**Tight junction protein 2 (Tjp2) in Mus musculus (entries 1 to 243 of 486)**

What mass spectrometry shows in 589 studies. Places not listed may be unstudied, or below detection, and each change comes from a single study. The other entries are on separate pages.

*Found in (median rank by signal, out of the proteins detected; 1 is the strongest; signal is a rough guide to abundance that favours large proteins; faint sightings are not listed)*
- MH22a cells; no. 120 of 6300 (1 study)
- KPK cells; no. 110 of 3700 (1 study)
- pancreatic cancer cells; no. 190 of 7100 (1 study)
- colon epithelium (Mus musculus with Citrobacter rodentium); no. 200 of 6300 (1 study)
- cortical astrocytes; no. 240 of 6500 (1 study)
- liver sinusoidal endothelial cells; no. 310 of 6500 (1 study)
- glomeruli; no. 380 of 9700 (1 study)
- alveolar type 2 cells; no. 240 of 3700 (1 study)
- type II pneumocytes; no. 180 of 1600 (1 study)
- cardiac endothelial cells; no. 230 of 2100 (1 study)
- mesangial cells; no. 300 of 3500 (1 study)
- lung endothelial cells; no. 170 of 900 (1 study)
- glomerular endothelial cells; no. 350 of 4000 (1 study)
- lung tumor; no. 420 of 5000 (2 studies, 300 to 540)
- kidney medullary cells; no. 390 of 4200 (1 study)
- lung tumor-derived cells; no. 260 of 1800 (1 study)
- iKras PDAC cells; no. 430 of 5100 (1 study)
- hepatoma cells; no. 590 of 8600 (1 study)
- colon epithelial cells; no. 440 of 4700 (5 studies, 340 to 930)
- intestinal organoids; no. 440 of 4600 (3 studies, 320 to 840)
- B16 cells; no. 480 of 5600 (1 study)
- lung; no. 460 of 5000 (22 studies, middle half 240 to 670)
- KP-1 cells; no. 390 of 3600 (1 study)
- thalamus; no. 650 of 8800 (1 study)
- heart endothelial cells; no. 200 of 820 (1 study)
- skeletal muscle endothelial cells; no. 200 of 810 (1 study)
- forebrain; no. 640 of 7600 (1 study)
- gastric epithelial cells; no. 490 of 4400 (1 study)
- mIMCD-3 cells; no. 590 of 5100 (2 studies, 480 to 700)
- AML12 cells; no. 540 of 4100 (3 studies, 200 to 620)
- spermatogonia; no. 660 of 5900 (2 studies, 370 to 940)
- LM3 cells; no. 710 of 5800 (1 study)
- embryonic stem cells; no. 680 of 5000 (25 studies, middle half 580 to 1100)
- blastocyst; no. 640 of 4300 (4 studies, 440 to 1500)
- small cell lung cancer cells; no. 750 of 5700 (1 study)
- bEnd.3 cells; no. 740 of 5300 (2 studies, 520 to 960)
- kidney glomerulus; no. 970 of 8800 (1 study)
- CGR8 cells; no. 820 of 6000 (1 study)
- podocytes; no. 790 of 5500 (2 studies, 730 to 860)
- EpH4 cells; no. 470 of 1800 (1 study)
- liver endothelial cells; no. 710 of 4100 (1 study)
- posterior presomitic mesoderm; no. 960 of 7400 (1 study)
- reprogrammed hepatocytes; no. 700 of 3800 (1 study)
- gastruloids; no. 830 of 5000 (1 study)
- intestinal epithelial cells; no. 1000 of 7300 (1 study)
- sciatic nerve; no. 880 of 5500 (6 studies, 560 to 1400)
- brain endothelial cells; no. 660 of 3100 (7 studies, 180 to 1500)
- cortical thymic epithelial cells; no. 650 of 2900 (1 study)
- muscle; no. 720 of 3500 (1 study)
- lung adenocarcinoma cells; no. 940 of 5500 (1 study)
- B16-F10 cells; no. 1100 of 7400 (1 study)
- cancer-associated fibroblasts; no. 950 of 5500 (1 study)
- colon (Mus musculus with Citrobacter rodentium); no. 880 of 4700 (1 study)
- spinal cord stem cell cultures; no. 900 of 4900 (1 study)
- colonic mucus; no. 500 of 1500 (1 study)
- ML-1 cells; no. 1100 of 7000 (1 study)
- pancreatic cancer organoids; no. 950 of 5100 (1 study)
- saliva; no. 690 of 2700 (1 study)
- ileum; no. 1000 of 6100 (1 study)
- anterior presomitic mesoderm; no. 1200 of 7500 (1 study)
- embryo; no. 1000 of 5700 (1 study)
- lung fibroblasts; no. 1200 of 7100 (1 study)
- tear fluid; no. 500 of 1300 (2 studies, 370 to 620)
- RIL-175 cells; no. 600 of 1900 (1 study)
- B cells; no. 1200 of 7500 (1 study)
- somites; no. 1200 of 7500 (1 study)
- spinal cord; no. 820 of 3400 (4 studies, 740 to 1900)
- intestine; no. 1100 of 6000 (4 studies, 360 to 1600)
- embryo head; no. 1300 of 7400 (1 study)
- N9 microglia; no. 1200 of 6300 (1 study)
- ventral tegmental area; no. 860 of 3200 (1 study)
- cerebral microvessels; no. 720 of 2300 (1 study)
- NIH-3T3 cells; no. 1100 of 4900 (7 studies, 420 to 1800)
- cerebrospinal fluid; no. 660 of 1900 (2 studies, 530 to 790)
- distal colon; no. 1200 of 6000 (1 study)
- lung neutrophils; no. 950 of 3800 (1 study)
- large intestine; no. 1300 of 7300 (1 study)
- glomerulus; no. 1000 of 4200 (5 studies, 670 to 1500)
- astrocytes; no. 1300 of 6800 (2 studies, 960 to 1600)
- spinal cord neural stem cells; no. 1200 of 5400 (1 study)
- trachea; no. 570 of 1300 (1 study)
- proximal colon; no. 1200 of 5900 (1 study)
- pluripotent stem cells; no. 1400 of 7000 (1 study)
- colon crypt stem cells; no. 670 of 1600 (1 study)
- mammary tumor cells; no. 890 of 2800 (2 studies, 380 to 1400)
- submandibular gland; no. 1000 of 3900 (1 study)
- stomach; no. 1500 of 7700 (3 studies, 1500 to 2500)
- cecum; no. 1100 of 4200 (1 study)
- head; no. 1300 of 5800 (1 study)
- heart left ventricle; no. 1200 of 4600 (4 studies, 570 to 2500)
- cortical projection neurons; no. 660 of 1400 (1 study)
- primary hepatocytes; no. 1200 of 4900 (2 studies, 880 to 1600)
- neural retina; no. 1400 of 6200 (2 studies, 940 to 1800)
- peripheral nerve; no. 960 of 2900 (1 study)
- Hepa 1-6 cells; no. 1600 of 7800 (1 study)
- sublingual gland; no. 1100 of 3900 (1 study)
- colon enterocytes; no. 690 of 1500 (1 study)
- colon absorptive progenitor cells; no. 730 of 1600 (1 study)
- Ba/F3 cells; no. 1300 of 4900 (3 studies, 970 to 1500)
- pancreatic islets; no. 1600 of 7200 (4 studies, 1200 to 2600)
- cornea; no. 620 of 1100 (1 study)
- neural stem cells; no. 1100 of 3600 (4 studies, 330 to 1600)
- retina; no. 1300 of 4500 (11 studies, middle half 1100 to 1600)
- neocortex; no. 1300 of 5100 (1 study)
- jejunum; no. 1400 of 5400 (3 studies, 1200 to 3000)
- kidney cortex; no. 790 of 1800 (1 study)
- natural killer cells; no. 1300 of 4600 (1 study)
- small intestine epithelium; no. 1200 of 4200 (2 studies, 810 to 1700)
- cortical cultures; no. 1200 of 4200 (1 study)
- thoracic aorta; no. 1800 of 7900 (1 study)
- MEF cells; no. 1400 of 5100 (1 study)
- hepatocytes; no. 1400 of 5300 (4 studies, 900 to 1600)
- Paneth cells (Mus musculus with Salmonella enterica); no. 1400 of 4600 (1 study)
- Paneth cells; no. 1400 of 4600 (1 study)
- colon secretory progenitor cells; no. 680 of 1100 (1 study)
- pancreatic epithelial cells; no. 1500 of 5400 (1 study)
- small intestine; no. 1600 of 6000 (2 studies, 1200 to 2000)
- kidney; no. 1600 of 5800 (20 studies, middle half 1200 to 2300)
- epididymal white adipose tissue; no. 1600 of 5500 (4 studies, 1400 to 3600)
- cortico-hippocampal neurons; no. 1300 of 3800 (1 study)
- cortical cultures (Mus musculus with Human alphaherpesvirus 1); no. 1400 of 4100 (1 study)
- paw skin; no. 1900 of 6900 (2 studies, 1800 to 1900)
- NSC-34 cells; no. 1800 of 6300 (1 study)
- renal proximal tubule cells; no. 1000 of 2000 (1 study)
- BV-2 cells; no. 1800 of 6100 (4 studies, 1200 to 2500)
- kidney abscess (Mus musculus with Staphylococcus aureus); no. 1000 of 2100 (1 study)
- brain; no. 1700 of 5800 (32 studies, middle half 1100 to 2200)
- prefrontal cortex; no. 1700 of 5600 (4 studies, 1200 to 2000)
- visceral adipose tissue; no. 1800 of 6300 (2 studies, 1400 to 2200)
- dorsal root ganglion; no. 2100 of 7900 (3 studies, 260 to 2100)
- intestinal crypts; no. 1500 of 3800 (2 studies, 750 to 2200)
- cerebellum; no. 1600 of 4500 (10 studies, middle half 1200 to 1800)
- mixed forebrain culture; no. 1400 of 3300 (1 study)
- mini-oocytes; no. 1900 of 6000 (1 study)
- full-grown oocytes; no. 1500 of 3800 (2 studies, 1400 to 1600)
- hippocampal neurons; no. 2100 of 7300 (2 studies, 1900 to 2300)
- liver; no. 1800 of 5200 (72 studies, middle half 1300 to 2300)
- diaphragm; no. 1900 of 6100 (1 study)
- aortic root; no. 1200 of 2400 (1 study)
- cerebral cortex; no. 2100 of 6600 (9 studies, middle half 1700 to 2400)
- hippocampal slice culture; no. 1100 of 1800 (1 study)
- pancreas; no. 2100 of 7000 (3 studies, 1200 to 2500)
- colon; no. 1500 of 3300 (12 studies, middle half 1100 to 1600)
- kidney tubules; no. 2000 of 6100 (2 studies)
- embryonic fibroblasts; no. 2100 of 6400 (21 studies, middle half 1700 to 2700)
- tenocytes; no. 2100 of 6200 (1 study)
- LLC cells; no. 1900 of 5500 (1 study)
- circle of Willis; no. 1700 of 4000 (1 study)
- induced regulatory T cells; no. 1600 of 3800 (1 study)
- MPC3 cells; no. 1300 of 2500 (1 study)
- muscle stem cells; no. 2200 of 6900 (1 study)
- osteoclasts; no. 1600 of 3400 (1 study)
- cardiac outflow tract; no. 2100 of 6200 (1 study)
- heart; no. 1800 of 4300 (20 studies, middle half 1300 to 2500)
- hypothalamus; no. 2200 of 6300 (5 studies, 1600 to 2800)
- kidney (Mus musculus with Mouse kidney parvovirus); no. 1300 of 2100 (1 study)
- right atrium; no. 2100 of 5500 (2 studies, 1700 to 2500)
- C2C12 cells; no. 2200 of 6100 (2 studies, 2100 to 2300)
- fibroblasts; no. 2300 of 6400 (2 studies, 2000 to 2600)
- RAW264.7 cells; no. 1900 of 4500 (2 studies, 1100 to 2700)
- pulmonary artery smooth muscle cells; no. 1400 of 2200 (1 study)
- striatum; no. 2200 of 6100 (6 studies, 760 to 2900)
- gonadal adipose tissue; no. 2300 of 6400 (1 study)
- sperm; no. 1900 of 4200 (1 study)
- ovary; no. 2400 of 6900 (2 studies, 2100 to 2800)
- pericytes; no. 2100 of 5000 (1 study)
- brown adipose tissue; no. 2300 of 6000 (5 studies, 1500 to 2900)
- round spermatids; no. 2500 of 7000 (1 study)
- primary myoblasts; no. 2300 of 6000 (1 study)
- left atrium; no. 2200 of 5300 (2 studies, 1700 to 2600)
- cardiomyocytes; no. 2300 of 5800 (2 studies, 1400 to 3200)
- subcutaneous adipose tissue; no. 2400 of 6200 (2 studies, 2300 to 2500)
- testis; no. 2500 of 6600 (6 studies, 1500 to 3700)
- mast cells; no. 2500 of 6600 (1 study)
- frontal cortex; no. 2300 of 5400 (2 studies, 1900 to 2700)
- lymph node T cells; no. 2700 of 7000 (1 study)
- olfactory bulb; no. 2400 of 5200 (2 studies, 1900 to 2900)
- IMG microglial cells; no. 2900 of 7700 (2 studies, 2300 to 3600)
- E0771 cells; no. 2600 of 6000 (1 study)
- nucleus pulposus; no. 2200 of 4300 (1 study)
- blood basophils; no. 2000 of 3700 (1 study)
- gonadal white adipocytes; no. 2900 of 7600 (1 study)
- hippocampus; no. 2400 of 5000 (26 studies, middle half 1700 to 2700)
- superior mesenteric artery; no. 1700 of 2400 (1 study)
- alveolar macrophages; no. 2200 of 4000 (1 study)
- CLU177 cells; no. 2200 of 4100 (1 study)
- Purkinje cells; no. 1800 of 2600 (1 study)
- right ventricle; no. 2500 of 4900 (3 studies, 1800 to 2600)
- aorta; no. 2200 of 4000 (4 studies, 1300 to 2500)
- immortalized bone marrow-derived macrophages; no. 2500 of 4800 (4 studies, 2000 to 3000)
- granulosa cells; no. 2000 of 3200 (1 study)
- spleen; no. 3200 of 8100 (7 studies, 1100 to 4700)
- lymph node fibroblastic reticular cells; no. 1900 of 2800 (1 study)
- bone marrow-derived macrophages; no. 2900 of 6300 (5 studies, 1500 to 3500)
- embryonic cerebral cortex; no. 2900 of 6200 (2 studies, 2500 to 3300)
- left ventricle; no. 2600 of 4900 (4 studies, 1600 to 3200)
- oocytes; no. 2300 of 3700 (3 studies, 1700 to 3500)
- bone marrow inflammatory monocytes; no. 3100 of 6700 (1 study)
- adipose tissue; no. 3000 of 6500 (1 study)
- cultured microglia; no. 3200 of 7000 (1 study)
- MutuDC cells; no. 3100 of 6400 (1 study)
- cortical neurons; no. 2800 of 5500 (5 studies, 2200 to 3600)
- cortex; no. 2500 of 4200 (1 study)
- CD4+ T cells; no. 3300 of 7100 (3 studies, 2600 to 3900)
- microglia; no. 3000 of 6000 (7 studies, 1300 to 4400)
- Th2 cells; no. 3300 of 7200 (2 studies, 2800 to 3800)
- T-cell blasts; no. 2500 of 4100 (1 study)
- spermatocytes; no. 3300 of 7000 (1 study)
- skin fibroblasts; no. 2900 of 5400 (1 study)
- cortical GFP-negative cells; no. 2700 of 4700 (1 study)
- macrophages; no. 3000 of 5500 (2 studies, 2700 to 3200)
- soleus muscle; no. 2800 of 4600 (2 studies, 2700 to 2900)
- cortical neurons (Mus musculus with West Nile virus); no. 3000 of 4800 (1 study)
- blood progenitor cells; no. 3900 of 8300 (1 study)
- thymus; no. 3900 of 7900 (2 studies, 3400 to 4400)
- hippocampal graft (Homo sapiens with Mus musculus); no. 4000 of 7600 (1 study)
- retinal progenitor cells; no. 3100 of 4700 (1 study)
- CD8+ T cells; no. 4000 of 7700 (5 studies, 520 to 4700)
- spinal cord macrophages; no. 4300 of 8400 (1 study)
- BMA3.1A7 cells; no. 3500 of 5500 (1 study)
- subcutaneous white adipose tissue; no. 3700 of 6100 (3 studies, 2700 to 4000)
- mammary xenograft tumor (Homo sapiens with Mus musculus); no. 4500 of 8100 (1 study)
- bone marrow; no. 4400 of 7600 (2 studies, 3500 to 5300)
- skeletal muscle; no. 4200 of 6500 (3 studies, 2400 to 4500)
- Neuro-2a cells; no. 4400 of 7200 (2 studies, 4400 to 4500)
- primary neurons; no. 5200 of 9200 (1 study)
- MIN6 cells; no. 5300 of 8300 (1 study)

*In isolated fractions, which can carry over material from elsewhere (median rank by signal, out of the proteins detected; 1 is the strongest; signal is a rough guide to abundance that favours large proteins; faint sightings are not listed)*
- embryonic stem cells, mitotic chromosomes; no. 140 of 3100 (1 study)
- spinal cord, insoluble fraction; no. 170 of 3800 (1 study)
- iKras PDAC cells, RNA-bound proteins (OOPS interface); no. 140 of 2200 (1 study)
- brain endothelial cells, extracellular vesicles; no. 250 of 4900 (1 study)
- lung, nuclear extract; no. 370 of 7400 (1 study)
- lung, soluble fraction; no. 210 of 1900 (1 study)
- epiblast stem cells, chromatin; no. 310 of 4000 (1 study)
- lung, insoluble fraction; no. 230 of 2000 (1 study)
- brain, myelin; no. 210 of 1300 (2 studies, 170 to 250)
- iKras PDAC cells, OOPS organic phase; no. 350 of 2600 (1 study)
- pancreatic cancer cells, cell surface; no. 170 of 590 (1 study)
- embryonic stem cells, nuclear extract; no. 410 of 3200 (2 studies, 220 to 600)
- brain, membranes; no. 490 of 3900 (3 studies, 310 to 980)
- TKE2 cells, extracellular vesicles; no. 290 of 1200 (1 study)
- B16-F10 cells, extracellular vesicles; no. 340 of 1500 (1 study)
- B16-F1 cells, extracellular vesicles; no. 340 of 1500 (1 study)